# Proximity partners of RIPK2 kinase in human Flp-In T-REx 293 cells by miniTurbo BioID

RIPK2 is the kinase that relays signals from the bacterial sensors NOD1 and NOD2, becoming ubiquitinated and recruiting downstream signalling complexes that activate NF-kB. RIPK2 fused to miniTurbo was expressed from a doxycycline-inducible locus in HEK293-derived cells, labelled with biotin for one hour under DMSO, and biotinylated neighbours were captured on streptavidin and compared with a GFP–miniTurbo control.

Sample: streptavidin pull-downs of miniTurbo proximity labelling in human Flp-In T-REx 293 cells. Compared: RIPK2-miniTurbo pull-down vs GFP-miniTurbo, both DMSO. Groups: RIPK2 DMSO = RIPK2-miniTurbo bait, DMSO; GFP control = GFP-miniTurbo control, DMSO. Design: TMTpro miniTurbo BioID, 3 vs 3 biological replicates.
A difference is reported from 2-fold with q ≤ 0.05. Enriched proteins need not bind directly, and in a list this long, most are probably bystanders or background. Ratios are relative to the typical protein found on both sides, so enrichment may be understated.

Of 2676 proteins compared, 158 were enriched.

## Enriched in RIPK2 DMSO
Receptor-interacting serine/threonine-protein kinase 2 (RIPK2): 29x
Trafficking protein particle complex subunit 13 (TRAPPC13): 14x
E3 ubiquitin-protein ligase XIAP (XIAP): 12x
TGF-beta-activated kinase 1 and MAP3K7-binding protein 3 (TAB3): 5.9x
Mth938 domain-containing protein (AAMDC): 5.8x
Baculoviral IAP repeat-containing protein 2 (BIRC2): 5x
NAD-dependent protein deacetylase sirtuin-2 (SIRT2): 4.1x
Exosome complex component RRP43 (EXOSC8): 4x
TNF receptor-associated factor 2 (TRAF2): 3.9x
Fibroblast growth factor receptor 1 (FGFR1): 3.8x
Small nuclear ribonucleoprotein Sm D1 (SNRPD1): 3.8x
Serine/arginine-rich splicing factor 8 (SRSF8): 3.8x
Trafficking protein particle complex subunit 8 (TRAPPC8): 3.6x
Aspartyl/asparaginyl beta-hydroxylase (ASPH): 3.5x
Histone H2A type 3 (H2AC25): 3.4x
Cytochrome b-c1 complex subunit 9 (UQCR10): 3.2x
Transmembrane protein 33 (TMEM33): 3x
Histone H2B type 1-K (H2BC12): 3x
Cytochrome b-c1 complex subunit 8 (UQCRQ): 3x
Dolichyl-diphosphooligosaccharide--protein glycosyltransferase subunit DAD1 (DAD1): 2.9x
Large ribosomal subunit protein eL31 (RPL31): 2.9x
Pre-mRNA-splicing factor 38B (PRPF38B): 2.8x
Trafficking protein particle complex subunit 12 (TRAPPC12): 2.8x
Serine/arginine-rich splicing factor 7 (SRSF7): 2.8x
Histone H2B type 3-B (H2BC26): 2.8x
Histone H4 (H4C1): 2.7x
Isoleucine--tRNA ligase, mitochondrial (IARS2): 2.7x
Large ribosomal subunit protein eL33 (RPL35A): 2.7x
Small ribosomal subunit protein eS19 (RPS19): 2.7x
Serine/arginine-rich splicing factor 4 (SRSF4): 2.7x
Acylglycerol kinase, mitochondrial (AGK): 2.7x
Small ribosomal subunit protein uS4 (RPS9): 2.6x
Small ribosomal subunit protein uS13 (RPS18): 2.6x
Large ribosomal subunit protein eL30 (RPL30): 2.6x
Ras-related protein Rab-5A (RAB5A): 2.6x
NF-kappa-B-activating protein (NKAP): 2.6x
Triosephosphate isomerase (TPI1): 2.6x
Histone H1.2 (H1-2): 2.6x
Small ribosomal subunit protein eS25 (RPS25): 2.5x
ADP-ribosylation factor 3 (ARF3): 2.5x
Serine hydroxymethyltransferase, mitochondrial (SHMT2): 2.5x
Small ribosomal subunit protein uS7 (RPS5): 2.5x
Small ribosomal subunit protein uS3 (RPS3): 2.5x
Large ribosomal subunit protein eL15 (RPL15): 2.5x
Large ribosomal subunit protein uL30 (RPL7): 2.5x
Putative ubiquitin-conjugating enzyme E2 N-like (UBE2NL): 2.5x
Ubiquitin-ribosomal protein eS31 fusion protein (RPS27A): 2.5x
Serine hydroxymethyltransferase, cytosolic (SHMT1): 2.5x
Receptor expression-enhancing protein 5 (REEP5): 2.5x
Arginine and glutamate-rich protein 1 (ARGLU1): 2.5x
Large ribosomal subunit protein eL28 (RPL28): 2.5x
Large ribosomal subunit protein uL29m (MRPL47): 2.5x
Rho GTPase-activating protein 35 (ARHGAP35): 2.4x
Serine/arginine-rich splicing factor 3 (SRSF3): 2.4x
Large ribosomal subunit protein eL20 (RPL18A): 2.4x
Endoplasmic reticulum chaperone BiP (HSPA5): 2.4x
Large ribosomal subunit protein uL13 (RPL13A): 2.4x
Large ribosomal subunit protein eL27 (RPL27): 2.4x
Proteasome adapter and scaffold protein ECM29 (ECPAS): 2.4x
Small ribosomal subunit protein eS4, X isoform (RPS4X): 2.4x
Ras-related protein Rab-5B (RAB5B): 2.4x
Cytoplasmic dynein 1 heavy chain 1 (DYNC1H1): 2.4x
Ras-related protein Rab-2A (RAB2A): 2.4x
DNA-dependent protein kinase catalytic subunit (PRKDC): 2.4x
Serine/arginine repetitive matrix protein 1 (SRRM1): 2.4x
ADP-ribosylation factor 4 (ARF4): 2.4x
Small ribosomal subunit protein uS8 (RPS15A): 2.4x
Small ribosomal subunit protein eS10 (RPS10): 2.4x
Acetyl-CoA carboxylase 2 (ACACB): 2.3x
Large ribosomal subunit protein uL1 (RPL10A): 2.3x
Ubiquitin-like FUBI-ribosomal protein eS30 fusion protein (FAU): 2.3x
BRI3-binding protein (BRI3BP): 2.3x
Transforming protein RhoA (RHOA): 2.3x
Histone H1.4 (H1-4): 2.3x
Zinc finger CCHC domain-containing protein 17 (ZCCHC17): 2.3x
Very-long-chain 3-oxoacyl-CoA reductase (HSD17B12): 2.3x
Small ribosomal subunit protein mS34 (MRPS34): 2.3x
Ribosomal RNA processing protein 1 homolog A (RRP1): 2.3x
Malate dehydrogenase, mitochondrial (MDH2): 2.3x
Unconventional myosin-Ic (MYO1C): 2.3x
Dynein axonemal assembly factor 5 (DNAAF5): 2.3x
Metastasis-associated protein MTA3 (MTA3): 2.3x
Ras-related protein Rab-14 (RAB14): 2.3x
Small ribosomal subunit protein uS9 (RPS16): 2.2x
Alpha-enolase (ENO1): 2.2x
Small ribosomal subunit protein eS7 (RPS7): 2.2x
Histone H3.1t (H3-4): 2.2x
Large ribosomal subunit protein uL4 (RPL4): 2.2x
Prohibitin-2 (PHB2): 2.2x
Mitogen-activated protein kinase kinase kinase 7 (MAP3K7): 2.2x
Sodium/potassium-transporting ATPase subunit beta-1 (ATP1B1): 2.2x
ATP synthase peripheral stalk subunit b, mitochondrial (ATP5PB): 2.2x
Large ribosomal subunit protein eL18 (RPL18): 2.2x
CCR4-NOT transcription complex subunit 2 (CNOT2): 2.2x
E3 ubiquitin-protein ligase HECTD1 (HECTD1): 2.2x
Core histone macro-H2A.1 (MACROH2A1): 2.2x
Ras-related C3 botulinum toxin substrate 1 (RAC1): 2.2x
Isocitrate dehydrogenase [NADP], mitochondrial (IDH2): 2.2x
Polypeptide N-acetylgalactosaminyltransferase 2 (GALNT2): 2.2x
Histone H2A type 2-C (H2AC20): 2.2x
Spermatogenesis-associated protein 2 (SPATA2): 2.2x
Transmembrane protein 43 (TMEM43): 2.2x
Histone H2A.V (H2AZ2): 2.2x
Large ribosomal subunit protein eL6 (RPL6): 2.2x
Chondroitin sulfate proteoglycan 4 (CSPG4): 2.2x
Large ribosomal subunit protein uL29 (RPL35): 2.2x
Glyceraldehyde-3-phosphate dehydrogenase (GAPDH): 2.2x
Leucine-rich repeat-containing protein 7 (LRRC7): 2.2x
Malectin (MLEC): 2.2x
Cytoskeleton-associated protein 4 (CKAP4): 2.2x
Histone H1.3 (H1-3): 2.2x
ADP-ribosylation factor-like protein 8A (ARL8A): 2.2x
DNA topoisomerase 1 (TOP1): 2.1x
Translocation protein SEC62 (SEC62): 2.1x
Pre-rRNA-processing protein TSR1 homolog (TSR1): 2.1x
Probable ATP-dependent RNA helicase DDX27 (DDX27): 2.1x
Ras-related protein Rab-5C (RAB5C): 2.1x
Ribosomal protein uL30-like (RPL7L1): 2.1x
Apoptosis-inducing factor 1, mitochondrial (AIFM1): 2.1x
Mitochondrial proton/calcium exchanger protein (LETM1): 2.1x
Poly(A) RNA polymerase, mitochondrial (MTPAP): 2.1x
Ceramide synthase 2 (CERS2): 2.1x
Ras-related protein Rab-7a (RAB7A): 2.1x
Small ribosomal subunit protein uS5m (MRPS5): 2.1x
60 kDa heat shock protein, mitochondrial (HSPD1): 2.1x
DNA repair nuclease/redox regulator APEX1 (APEX1): 2.1x
NF-kappa-B essential modulator (IKBKG): 2.1x
Golgi membrane protein 1 (GOLM1): 2.1x
ATP synthase F(1) complex subunit gamma, mitochondrial (ATP5F1C): 2.1x
Large ribosomal subunit protein eL8 (RPL7A): 2.1x
Small ribosomal subunit protein uS15 (RPS13): 2.1x
CCR4-NOT transcription complex subunit 1 (CNOT1): 2.1x
Hypoxanthine-guanine phosphoribosyltransferase (HPRT1): 2.1x
Protein disulfide-isomerase A3 (PDIA3): 2.1x
Transmembrane emp24 domain-containing protein 10 (TMED10): 2.1x
Translocating chain-associated membrane protein 1 (TRAM1): 2.1x
Non-selective voltage-gated ion channel VDAC3 (VDAC3): 2.1x
SRSF protein kinase 1 (SRPK1): 2.1x
Ras-related protein Ral-A (RALA): 2.1x
Ras-related protein Rap-1b (RAP1B): 2.1x
Large ribosomal subunit protein eL43 (RPL37A): 2.1x
NADH-cytochrome b5 reductase 3 (CYB5R3): 2.1x
Dolichyl-diphosphooligosaccharide--protein glycosyltransferase subunit STT3B (STT3B): 2.1x
Protein disulfide-isomerase A4 (PDIA4): 2.1x
Core histone macro-H2A.2 (MACROH2A2): 2x
Leucine-rich PPR motif-containing protein, mitochondrial (LRPPRC): 2x
Mitochondrial carrier homolog 2 (MTCH2): 2x
NAD(P)H-hydrate epimerase (NAXE): 2x
Vesicular integral-membrane protein VIP36 (LMAN2): 2x
Vesicle-associated membrane protein 3 (VAMP3): 2x
Very-long-chain enoyl-CoA reductase (TECR): 2x
Large ribosomal subunit protein uL11 (RPL12): 2x
Signal recognition particle receptor subunit beta (SRPRB): 2x
Large ribosomal subunit protein eL21 (RPL21): 2x
Desmoplakin (DSP): 2x
14-3-3 protein epsilon (YWHAE): 2x
ATP-dependent RNA helicase DHX30 (DHX30): 2x
Nucleolar RNA helicase 2 (DDX21): 2x

Among the top neighbours are the ubiquitin ligases XIAP and cIAP1 (BIRC2), the adaptor TRAF2 and the TAK1-binding protein TAB3, all established parts of the NOD2–RIPK2 signalling complex. Trafficking protein particle complex subunits TRAPPC13 and TRAPPC8 are also enriched. Histones and respiratory chain subunits at modest enrichment are more likely background.